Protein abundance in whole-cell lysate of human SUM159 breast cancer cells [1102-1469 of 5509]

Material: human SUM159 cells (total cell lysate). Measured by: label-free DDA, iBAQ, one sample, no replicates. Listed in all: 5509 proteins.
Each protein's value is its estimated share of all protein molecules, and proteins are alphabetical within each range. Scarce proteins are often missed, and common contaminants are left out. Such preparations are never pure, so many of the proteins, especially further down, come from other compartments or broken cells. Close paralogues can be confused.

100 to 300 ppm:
gene	protein	known location
ABCF1	ATP-binding cassette sub-family F member 1	cytoplasm and nucleus
ACADM	Medium-chain specific acyl-CoA dehydrogenase, mitochondrial	mitochondrion
ACOT13	Acyl-coenzyme A thioesterase 13	cytoplasm and cytosol
ADRM1	Proteasomal ubiquitin receptor ADRM1	cytoplasm and nucleus
ADSL	Adenylosuccinate lyase	
AGPS	Alkyldihydroxyacetonephosphate synthase, peroxisomal	peroxisome
ANXA4	Annexin A4	zymogen granule membrane
ARPC5L	Actin-related protein 2/3 complex subunit 5-like protein	cytoplasm and cytoskeleton
ATP5MF	ATP synthase F(0) complex subunit f, mitochondrial	mitochondrion
ATP6V1B2	V-type proton ATPase subunit B, brain isoform	apical cell membrane and melanosome
ATP6V1E1	V-type proton ATPase subunit E 1	apical cell membrane and cytoplasmic vesicle
ATP6V1G1	V-type proton ATPase subunit G 1	apical cell membrane
BID	BH3-interacting domain death agonist	cytoplasm and mitochondrion
BYSL	Bystin	cytoplasm and nucleus
CAB39	Calcium-binding protein 39	cytoplasm
CAPN1	Calpain-1 catalytic subunit	cytoplasm and cell membrane
CHMP2A	Charged multivesicular body protein 2a	late endosome membrane and nucleus
CHTOP	Chromatin target of PRMT1 protein	nucleus and nucleolus
CLTB	Clathrin light chain B	cytoplasmic vesicle membrane and membrane
COPS4	COP9 signalosome complex subunit 4	cytoplasm and nucleus
CPNE1	Copine-1	nucleus and cytoplasm
CPSF7	Cleavage and polyadenylation specificity factor subunit 7	nucleus and cytoplasm
CSNK1A1	Casein kinase I isoform alpha	cytoplasm and cytoskeleton
CTSB	Cathepsin B	lysosome and melanosome
DBNL	Drebrin-like protein	cytoplasm and cytoskeleton
DCUN1D5	DCN1-like protein 5	nucleus and cytoplasm
DCXR	L-xylulose reductase	membrane
DDX18	ATP-dependent RNA helicase DDX18	nucleus and nucleolus
DDX46	Probable ATP-dependent RNA helicase DDX46	nucleus and cajal body
DDX47	Probable ATP-dependent RNA helicase DDX47	nucleus and nucleolus
DENR	Density-regulated protein	cytoplasm
DIAPH1	Protein diaphanous homolog 1	cell membrane and cell projection
DLAT	Dihydrolipoyllysine-residue acetyltransferase component of pyruvate dehydrogenase complex, mitochondrial	mitochondrion
DNAJC7	DnaJ homolog subfamily C member 7	cytoplasm and nucleus
DPM1	Dolichol-phosphate mannosyltransferase subunit 1	endoplasmic reticulum
DUSP23	Dual specificity protein phosphatase 23	cytoplasm and cytosol
DUSP3	Dual specificity protein phosphatase 3	nucleus and cytoplasm
DYNC1LI1	Cytoplasmic dynein 1 light intermediate chain 1	cytoplasm and chromosome
EIF2B2	Translation initiation factor eIF2B subunit beta	cytoplasm and cytosol
ENAH	Protein enabled homolog	cytoplasm and cytoskeleton
EPHX1	Epoxide hydrolase 1	microsome membrane and endoplasmic reticulum
ERO1A	ERO1-like protein alpha	endoplasmic reticulum and Golgi
FAM98B	Protein FAM98B	nucleus and cytoplasm
FDPS	Farnesyl pyrophosphate synthase	cytoplasm
FERMT2	Fermitin family homolog 2	cytoplasm and cell cortex
FKBP10	Peptidyl-prolyl cis-trans isomerase FKBP10	endoplasmic reticulum
G3BP2	Ras GTPase-activating protein-binding protein 2	cytoplasm and stress granule
GALE	UDP-glucose 4-epimerase	
GALNT2	Polypeptide N-acetylgalactosaminyltransferase 2	Golgi and secreted
GCLM	Glutamate--cysteine ligase regulatory subunit	
GFPT1	Glutamine--fructose-6-phosphate aminotransferase [isomerizing] 1	
GLRX5	Glutaredoxin-related protein 5, mitochondrial	mitochondrion
GNL3	Guanine nucleotide-binding protein-like 3	nucleus and nucleolus
H1-10	Histone H1.10	nucleus and chromosome
HAT1	Histone acetyltransferase type B catalytic subunit	nucleus and mitochondrion
HDLBP	Vigilin	cytoplasm and nucleus
HYPK	Huntingtin-interacting protein K	nucleus and cytoplasm
IDH2	Isocitrate dehydrogenase [NADP], mitochondrial	mitochondrion
IDH3B	Isocitrate dehydrogenase [NAD] subunit beta, mitochondrial	mitochondrion
IPO4	Importin-4	cytoplasm and nucleus
IPO9	Importin-9	cytoplasm and nucleus
KPNA3	Importin subunit alpha-4	cytoplasm and nucleus
LARP1	La-related protein 1	cytoplasm and cytoplasmic granule
LSM5	U6 snRNA-associated Sm-like protein LSm5	nucleus
LYPLA2	Acyl-protein thioesterase 2	cytoplasm
MBNL1	Muscleblind-like protein 1	nucleus and cytoplasm
MGST3	Glutathione S-transferase 3, mitochondrial	mitochondrion
MOB1A/MOB1B	MOB kinase activator 1A	
MPC2	Mitochondrial pyruvate carrier 2	mitochondrion
MPDU1	Mannose-P-dolichol utilization defect 1 protein	membrane
MRPL27	Large ribosomal subunit protein bL27m	mitochondrion
MRPL48	Large ribosomal subunit protein mL48	mitochondrion
MRPL9	Large ribosomal subunit protein bL9m	mitochondrion
MRPS23	Small ribosomal subunit protein mS23	mitochondrion
MRPS25	Small ribosomal subunit protein mS25	mitochondrion
MRPS34	Small ribosomal subunit protein mS34	mitochondrion
MRPS7	Small ribosomal subunit protein uS7m	mitochondrion
MT-ATP8	ATP synthase F(0) complex subunit 8	mitochondrion
MT-CO1	Cytochrome c oxidase subunit 1	mitochondrion
MTDH	Protein LYRIC	endoplasmic reticulum and nucleus
MYG1	MYG1 exonuclease	nucleus and nucleoplasm
NANS	N-acetylneuraminate-9-phosphate synthase	
NAPA	Alpha-soluble NSF attachment protein	cell membrane
NDUFAF2	NADH dehydrogenase [ubiquinone] 1 alpha subcomplex assembly factor 2	mitochondrion
NDUFS2	NADH dehydrogenase [ubiquinone] iron-sulfur protein 2, mitochondrial	mitochondrion
NENF	Neudesin	secreted and extracellular space
NIFK	MKI67 FHA domain-interacting nucleolar phosphoprotein	nucleus and nucleolus
NSFL1C	NSFL1 cofactor p47	nucleus and Golgi
NUDCD2	NudC domain-containing protein 2	chromosome and centromere
NUP93	Nuclear pore complex protein Nup93	nucleus and nuclear pore complex
PACSIN2	Protein kinase C and casein kinase substrate in neurons protein 2	cytoplasm and cytoskeleton
PAFAH1B3	Platelet-activating factor acetylhydrolase IB subunit alpha1	cytoplasm
PBDC1	Protein PBDC1	
PDHB	Pyruvate dehydrogenase E1 component subunit beta, mitochondrial	mitochondrion
PDXK	Pyridoxal kinase	cytoplasm and cytosol
PFAS	Phosphoribosylformylglycinamidine synthase	cytoplasm
PGRMC2	Membrane-associated progesterone receptor component 2	membrane and nucleus
PICALM	Phosphatidylinositol-binding clathrin assembly protein	cell membrane and membrane
PMPCA	Mitochondrial-processing peptidase subunit alpha	mitochondrion
PMPCB	Mitochondrial-processing peptidase subunit beta	mitochondrion
POLR2E	DNA-directed RNA polymerases I, II, and III subunit RPABC1	nucleus and nucleolus
PPID	Peptidyl-prolyl cis-trans isomerase D	cytoplasm and nucleus
PPME1	Protein phosphatase methylesterase 1	
PPP1CB	Serine/threonine-protein phosphatase PP1-beta catalytic subunit	cytoplasm and nucleus
PPP1R2/PPP1R2B	Protein phosphatase inhibitor 2	
PQBP1	Polyglutamine-binding protein 1	nucleus and cytoplasmic granule
PRKAR1A	cAMP-dependent protein kinase type I-alpha regulatory subunit	cell membrane
PRMT3	Protein arginine N-methyltransferase 3	cytoplasm and cytosol
PSMG1	Proteasome assembly chaperone 1	cytoplasm and endoplasmic reticulum
PSMG2	Proteasome assembly chaperone 2	nucleus
PTRH2	Peptidyl-tRNA hydrolase 2, mitochondrial	mitochondrion
PVR	Poliovirus receptor	cell membrane and secreted
RAB1B/RAB1C	Ras-related protein Rab-1B	cytoplasm and membrane
RAD23A	UV excision repair protein RAD23 homolog A	nucleus
RAE1	mRNA export factor RAE1	cytoplasm and nucleus
RBM25	RNA-binding protein 25	nucleus and cytoplasm
RBM47	RNA-binding protein 47	nucleus and cytoplasm
RER1	Protein RER1	Golgi
RRP12	RRP12-like protein	nucleus and nucleolus
SCAMP3	Secretory carrier-associated membrane protein 3	membrane
SDHB	Succinate dehydrogenase [ubiquinone] iron-sulfur subunit, mitochondrial	mitochondrion
SEC11A	Signal peptidase complex catalytic subunit SEC11A	endoplasmic reticulum
SEC31A	Protein transport protein Sec31A	cytoplasm and cytoplasmic vesicle
SERF2	Small EDRK-rich factor 2	
SERPINB1	Leukocyte elastase inhibitor	secreted and cytoplasm
SERPINB5	Serpin B5	secreted and extracellular space
SF3A2	Splicing factor 3A subunit 2	nucleus
SF3B5	Splicing factor 3B subunit 5	nucleus
SLC25A1	Tricarboxylate transport protein, mitochondrial	mitochondrion
SLC25A22	Mitochondrial glutamate carrier 1	mitochondrion
SLC31A1	High affinity copper uptake protein 1	cell membrane and early endosome membrane
SLC7A5	Large neutral amino acids transporter small subunit 1	apical cell membrane and cell membrane
SMARCA5	SWI/SNF-related matrix-associated actin-dependent regulator of chromatin subfamily A member 5	nucleus and chromosome
SMS	Spermine synthase	
SNX12	Sorting nexin-12	membrane
SRP68	Signal recognition particle subunit SRP68	cytoplasm and nucleus
SRPK1	SRSF protein kinase 1	cytoplasm and nucleus
SRSF10	Serine/arginine-rich splicing factor 10	nucleus and cytoplasm
SRSF11	Serine/arginine-rich splicing factor 11	nucleus
SRSF5	Serine/arginine-rich splicing factor 5	nucleus
STUB1	E3 ubiquitin-protein ligase CHIP	cytoplasm and nucleus
SUMO1	Small ubiquitin-related modifier 1	nucleus and cytoplasm
THRAP3	Thyroid hormone receptor-associated protein 3	nucleus and nucleoplasm
TIMM50	Mitochondrial import inner membrane translocase subunit TIM50	mitochondrion and nucleus
TMEM109	Voltage-gated monoatomic cation channel TMEM109	nucleus and endoplasmic reticulum
TMEM43	Transmembrane protein 43	endoplasmic reticulum and nucleus
TRMT10C	tRNA methyltransferase 10 homolog C	mitochondrion
TUBA1C	Tubulin alpha-1C chain	cytoplasm and cytoskeleton
TXNDC9	Thioredoxin domain-containing protein 9	cytoplasm and nucleus
TYMS	Thymidylate synthase	nucleus and cytoplasm
UCHL3	Ubiquitin carboxyl-terminal hydrolase isozyme L3	cytoplasm
UGDH	UDP-glucose 6-dehydrogenase	
UGP2	UTP--glucose-1-phosphate uridylyltransferase	cytoplasm
UROD	Uroporphyrinogen decarboxylase	cytoplasm and cytosol
USP7	Ubiquitin carboxyl-terminal hydrolase 7	nucleus and cytoplasm
VAPB	Vesicle-associated membrane protein-associated protein B/C	endoplasmic reticulum
VASP	Vasodilator-stimulated phosphoprotein	cytoplasm and cytoskeleton
VMA21	Vacuolar ATPase assembly integral membrane protein VMA21	endoplasmic reticulum and cytoplasmic vesicle
VTA1	Vacuolar protein sorting-associated protein VTA1 homolog	cytoplasm and endosome membrane
XPOT	Exportin-T	nucleus and cytoplasm
ZNRD2	Protein ZNRD2	cytoplasm

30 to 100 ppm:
symbol	protein	known location
AASDHPPT	L-aminoadipate-semialdehyde dehydrogenase-phosphopantetheinyl transferase	cytoplasm and cytosol
ACO2	Aconitate hydratase, mitochondrial	mitochondrion
ACTBL2	Beta-actin-like protein 2	cytoplasm and cytoskeleton
ACTL8	Actin-like protein 8	cytoplasm and cytoskeleton
AFG3L2	Mitochondrial inner membrane m-AAA protease component AFG3L2	mitochondrion
AK6	Adenylate kinase isoenzyme 6	cytoplasm and nucleus
ALDH7A1	Alpha-aminoadipic semialdehyde dehydrogenase	cytoplasm and cytosol
AP1G1	AP-1 complex subunit gamma-1	Golgi and cytoplasmic vesicle
AP1M1	AP-1 complex subunit mu-1	Golgi and cytoplasmic vesicle
AP2A1	AP-2 complex subunit alpha-1	cell membrane and membrane
AP3B1	AP-3 complex subunit beta-1	cytoplasmic vesicle and clathrin-coated vesicle membrane
APH1A	Gamma-secretase subunit APH-1A	endoplasmic reticulum and Golgi
ARHGAP1	Rho GTPase-activating protein 1	cytoplasm
ATL3	Atlastin-3	endoplasmic reticulum
ATP5IF1	ATPase inhibitor, mitochondrial	mitochondrion
ATP6V0C	V-type proton ATPase 16 kDa proteolipid subunit c	cytoplasmic vesicle and clathrin-coated vesicle membrane
ATP6V1F	V-type proton ATPase subunit F	cytoplasmic vesicle and secretory vesicle
BAG3	BAG family molecular chaperone regulator 3	nucleus and cytoplasm
BCAS2	Pre-mRNA-splicing factor SPF27	nucleus and nucleolus
BOP1	Ribosome biogenesis protein BOP1	nucleus and nucleolus
C11orf68	UPF0696 protein C11orf68	
CALD1	Caldesmon 1	
CAPZA2	F-actin-capping protein subunit alpha-2	
CARS1	Cysteine--tRNA ligase, cytoplasmic	cytoplasm
CBR3	Carbonyl reductase [NADPH] 3	cytoplasm
CCAR2	Cell cycle and apoptosis regulator protein 2	nucleus and cytoplasm
CCDC6	Coiled-coil domain-containing protein 6	cytoplasm and cytoskeleton
CD47	Leukocyte surface antigen CD47	cell membrane
CERS2	Ceramide synthase 2	endoplasmic reticulum
CFL2	Cofilin-2	nucleus and cytoplasm
CHLSN	Protein cholesin	secreted
CKAP5	Cytoskeleton-associated protein 5	cytoplasm and cytoskeleton
COASY	Bifunctional coenzyme A synthase	cytoplasm and mitochondrion
COPS3	COP9 signalosome complex subunit 3	cytoplasm and nucleus
COPS8	COP9 signalosome complex subunit 8	cytoplasm and nucleus
COPZ1	Coatomer subunit zeta-1	cytoplasm and Golgi
CORO1B	Coronin-1B	cytoplasm and cytoskeleton
CPOX	Oxygen-dependent coproporphyrinogen-III oxidase, mitochondrial	mitochondrion
CRYZ	Quinone oxidoreductase	cytoplasm
CTNNA1	Catenin alpha-1	cytoplasm and cytoskeleton
CTSZ	Cathepsin Z	lysosome
CUL1	Cullin-1	
CYRIB	CYFIP-related Rac1 interactor B	membrane and mitochondrion
DAP3	Small ribosomal subunit protein mS29	mitochondrion
DDRGK1	DDRGK domain-containing protein 1	endoplasmic reticulum
DDX19A	ATP-dependent RNA helicase DDX19A	cytoplasm and nucleus
DDX27	Probable ATP-dependent RNA helicase DDX27	nucleus and nucleolus
DIABLO	Diablo IAP-binding mitochondrial protein	mitochondrion and cytoplasm
DKFZp686J1372	Epididymis luminal protein 189	
DNAJB11	DnaJ homolog subfamily B member 11	endoplasmic reticulum
DNM2	Dynamin-2	cytoplasm and cytoskeleton
DNMT1	DNA (cytosine-5)-methyltransferase 1	nucleus
DNPH1	5-hydroxymethyl-dUMP N-hydrolase	cytoplasm and nucleus
ECI1	Enoyl-CoA delta isomerase 1, mitochondrial	mitochondrion
ECPAS	Proteasome adapter and scaffold protein ECM29	endoplasmic reticulum and endosome
EIF4EBP1	Eukaryotic translation initiation factor 4E-binding protein 1	cytoplasm and nucleus
EMC7	Endoplasmic reticulum membrane protein complex subunit 7	endoplasmic reticulum
ESYT1	Extended synaptotagmin-1	endoplasmic reticulum and cell membrane
EWSR1	RNA-binding protein EWS	nucleus and cytoplasm
EXOSC3	Exosome complex component RRP40	cytoplasm and nucleus
EXOSC6	Exosome complex component MTR3	cytoplasm and nucleus
EXOSC7	Exosome complex component RRP42	nucleus and nucleolus
F6TLX2		
FAH	Fumarylacetoacetase	
FAM98A	Protein FAM98A	
FIS1	Mitochondrial fission 1 protein	mitochondrion and peroxisome
FXR1	RNA-binding protein FXR1	cytoplasm and cytoplasmic ribonucleoprotein granule
GALK1	Galactokinase	
GHITM	Growth hormone-inducible transmembrane protein	mitochondrion
GLS	Glutaminase kidney isoform, mitochondrial	mitochondrion and cytoplasm
GNB1	Guanine nucleotide-binding protein G(I)/G(S)/G(T) subunit beta-1	
GORASP2	Golgi reassembly-stacking protein 2	Golgi and endoplasmic reticulum
GSTK1	Glutathione S-transferase kappa 1	peroxisome
GTF2F2	General transcription factor IIF subunit 2	nucleus
GTF2I	General transcription factor II-I	cytoplasm and nucleus
HGS	Hepatocyte growth factor-regulated tyrosine kinase substrate	cytoplasm and early endosome membrane
HMOX2	Heme oxygenase 2	microsome membrane and endoplasmic reticulum
HNRNPUL1	Heterogeneous nuclear ribonucleoprotein U-like protein 1	nucleus
IARS2	Isoleucine--tRNA ligase, mitochondrial	mitochondrion
IFI30	Gamma-interferon-inducible lysosomal thiol reductase	secreted and lysosome
ILK	Scaffold protein ILK	cell junction and focal adhesion
IVD	Isovaleryl-CoA dehydrogenase, mitochondrial	mitochondrion
KGD4	Alpha-ketoglutarate dehydrogenase component 4	mitochondrion
KLC1	Kinesin light chain 1	cell projection and growth cone
LIMS1	LIM and senescent cell antigen-like-containing domain protein 1	cell junction and focal adhesion
LUC7L3	Luc7-like protein 3	nucleus
LYRM7	Complex III assembly factor LYRM7	mitochondrion
LYSMD2	LysM and putative peptidoglycan-binding domain-containing protein 2	
MAP4	Microtubule-associated protein 4	cytoplasm and cytoskeleton
ME2	NAD-dependent malic enzyme, mitochondrial	mitochondrion
MESD	LRP chaperone MESD	endoplasmic reticulum
METAP2	Methionine aminopeptidase 2	cytoplasm
MICOS10	MICOS complex subunit MIC10	mitochondrion
MKI67	Proliferation marker protein Ki-67	chromosome and nucleus
MLEC	Malectin	endoplasmic reticulum
MRI1	Methylthioribose-1-phosphate isomerase	nucleus and cytoplasm
MRPL11	Large ribosomal subunit protein uL11m	mitochondrion
MRPL18	Large ribosomal subunit protein uL18m	mitochondrion
MRPL24	Large ribosomal subunit protein uL24m	mitochondrion
MRPL3	Large ribosomal subunit protein uL3m	mitochondrion
MRPL37	Large ribosomal subunit protein mL37	mitochondrion
MRPL4	Large ribosomal subunit protein uL4m	mitochondrion
MRPL43	Large ribosomal subunit protein mL43	mitochondrion
MRPL58	Large ribosomal subunit protein mL62	mitochondrion
MRPS18B	Small ribosomal subunit protein mS40	mitochondrion
MRPS2	Small ribosomal subunit protein uS2m	mitochondrion
MRPS22	Small ribosomal subunit protein mS22	mitochondrion
MTA2	Metastasis-associated protein MTA2	nucleus
MYCBP	c-Myc-binding protein	cytoplasm and nucleus
MYL1/MYL3	Myosin light chain 1/3, skeletal muscle isoform	
NAXE	NAD(P)H-hydrate epimerase	mitochondrion and secreted
NCLN	BOS complex subunit NCLN	endoplasmic reticulum
NDUFA13	NADH dehydrogenase [ubiquinone] 1 alpha subcomplex subunit 13	mitochondrion and nucleus
NDUFB5	NADH dehydrogenase [ubiquinone] 1 beta subcomplex subunit 5, mitochondrial	mitochondrion
NDUFC2/NDUFC2-KCTD14	NADH dehydrogenase [ubiquinone] 1 subunit C2	mitochondrion
NDUFS5	NADH dehydrogenase [ubiquinone] iron-sulfur protein 5	mitochondrion
NGDN	Neuroguidin	nucleus and nucleolus
NIBAN2	Protein Niban 2	cytoplasm and cytosol
NIT2	Omega-amidase NIT2	cytoplasm
NMD3	60S ribosomal export protein NMD3	cytoplasm and nucleus
NRDC	Nardilysin	mitochondrion and cell projection
NSDHL	Sterol-4-alpha-carboxylate 3-dehydrogenase, decarboxylating	endoplasmic reticulum and lipid droplet
NUP62	Nuclear pore glycoprotein p62	nucleus and nuclear pore complex
OSTF1	Osteoclast-stimulating factor 1	cytoplasm
PDLIM5	PDZ and LIM domain protein 5	postsynaptic density and presynapse
PGM2	Phosphopentomutase	cytoplasm and cytosol
PGP	Glycerol-3-phosphate phosphatase	
PHF5A	PHD finger-like domain-containing protein 5A	nucleus
PHPT1	14 kDa phosphohistidine phosphatase	cytoplasm
PIR	Pirin	nucleus and cytoplasm
PLOD1	Procollagen-lysine,2-oxoglutarate 5-dioxygenase 1	rough endoplasmic reticulum membrane
PNPO	Pyridoxine-5'-phosphate oxidase	
POFUT1	GDP-fucose protein O-fucosyltransferase 1	endoplasmic reticulum
POLR1E	DNA-directed RNA polymerase I subunit RPA49	nucleus and nucleolus
POLR2G	DNA-directed RNA polymerase II subunit RPB7	nucleus
POLR2K	DNA-directed RNA polymerases I, II, and III subunit RPABC4	nucleus and nucleolus
PPP2R5D	Serine/threonine-protein phosphatase 2A 56 kDa regulatory subunit delta isoform	cytoplasm and nucleus
PREP	Prolyl endopeptidase	cytoplasm
PRKAR2A	cAMP-dependent protein kinase type II-alpha regulatory subunit	cytoplasm and cell membrane
PRPF31	U4/U6 small nuclear ribonucleoprotein Prp31	nucleus and cajal body
PRPF4	U4/U6 small nuclear ribonucleoprotein Prp4	nucleus
PRPS2	Ribose-phosphate pyrophosphokinase 2	
PSAP	Prosaposin	lysosome and secreted
PSMB8	Proteasome subunit beta type-8	cytoplasm and nucleus
PSPC1	Paraspeckle component 1	nucleus and nucleolus
PUM3	Pumilio homolog 3	nucleus and nucleolus
QKI	KH domain-containing RNA-binding protein QKI	nucleus and cytoplasm
RABIF	Guanine nucleotide exchange factor MSS4	
RBM12	RNA-binding protein 12	nucleus
RDH11	Retinol dehydrogenase 11	endoplasmic reticulum
RFC2	Replication factor C subunit 2	nucleus
RFC4	Replication factor C subunit 4	nucleus
RO60	RNA-binding protein RO60	cytoplasm
ROMO1	Reactive oxygen species modulator 1	mitochondrion
RPF2	Ribosome production factor 2 homolog	nucleus and nucleolus
RPP30	Ribonuclease P protein subunit p30	nucleus and nucleolus
RPRD1B	Regulation of nuclear pre-mRNA domain-containing protein 1B	nucleus
RRP15	RRP15-like protein	
RRS1	Ribosome biogenesis regulatory protein homolog	nucleus and nucleolus
RSL24D1	Probable ribosome biogenesis protein RLP24	nucleus and nucleolus
SAFB	Scaffold attachment factor B1	nucleus
SAP18	Histone deacetylase complex subunit SAP18	nucleus and cytoplasm
SCP2	Sterol carrier protein 2	peroxisome and cytoplasm
SEC23A	Protein transport protein Sec23A	cytoplasmic vesicle and copii-coated vesicle membrane
SEH1L	Nucleoporin SEH1	chromosome and centromere
SERPINE1	Plasminogen activator inhibitor 1	secreted
SETDB1	Histone-lysine N-methyltransferase SETDB1	nucleus and cytoplasm
SFXN3	Sideroflexin-3	mitochondrion
SKIC8	Superkiller complex protein 8	nucleus and cytoplasm
SLC1A5	Neutral amino acid transporter B(0)	cell membrane and melanosome
SMC4	Structural maintenance of chromosomes protein 4	nucleus and cytoplasm
SMU1	WD40 repeat-containing protein SMU1	cytoplasm and nucleus
SNW1	SNW domain-containing protein 1	nucleus
SNX2	Sorting nexin-2	early endosome membrane and cell projection
SRP54	Signal recognition particle subunit SRP54	nucleus and cytoplasm
SRPRA	Signal recognition particle receptor subunit alpha	endoplasmic reticulum
SRRT	Serrate RNA effector molecule homolog	nucleus and nucleoplasm
SUCLG2	Succinate--CoA ligase [GDP-forming] subunit beta, mitochondrial	mitochondrion
SUPT4H1	Transcription elongation factor SPT4	nucleus
SYNJ2BP	Synaptojanin-2-binding protein	mitochondrion
TBL1XR1	F-box-like/WD repeat-containing protein TBL1XR1	nucleus
TIAL1	Nucleolysin TIAR	nucleus and cytoplasm
TIMM10	Mitochondrial import inner membrane translocase subunit Tim10	mitochondrion
TM9SF3	Transmembrane 9 superfamily member 3	membrane
TMCO1	Calcium load-activated calcium channel	endoplasmic reticulum and Golgi
TMED9	Transmembrane emp24 domain-containing protein 9	endoplasmic reticulum and Golgi
TMEM14C	Transmembrane protein 14C	mitochondrion
TMEM70	Transmembrane protein 70, mitochondrial	mitochondrion
TOMM7	Mitochondrial import receptor subunit TOM7 homolog	mitochondrion
TOR1A	Torsin-1A	endoplasmic reticulum and nucleus
TPD52	Tumor protein D52	
TRA2A	Transformer-2 protein homolog alpha	nucleus
TRAM1	Translocating chain-associated membrane protein 1	endoplasmic reticulum
TRAPPC3	Trafficking protein particle complex subunit 3	Golgi and endoplasmic reticulum
TRIM4	E3 ubiquitin-protein ligase TRIM4	cytoplasm
TRIP6	Thyroid receptor-interacting protein 6	cytoplasm and cytoskeleton
TTC1	Tetratricopeptide repeat protein 1	
TTC9C	Tetratricopeptide repeat protein 9C	
TUBB2A/TUBB2B	Tubulin beta-2A chain	cytoplasm and cytoskeleton
TUBG1/TUBG2	Tubulin gamma-1 chain	cytoplasm and cytoskeleton
U2SURP	U2 snRNP-associated SURP motif-containing protein	nucleus
UBE2A	Ubiquitin-conjugating enzyme E2 A	late endosome and lysosome
UBE2Z	Ubiquitin-conjugating enzyme E2 Z	cytoplasm and nucleus
UPF1	Regulator of nonsense transcripts 1	cytoplasm and p-body
VRK1	Serine/threonine-protein kinase VRK1	nucleus and cytoplasm
XRN2	5'-3' exoribonuclease 2	nucleus and nucleolus
ZNF598	E3 ubiquitin-protein ligase ZNF598	cytoplasm and cytosol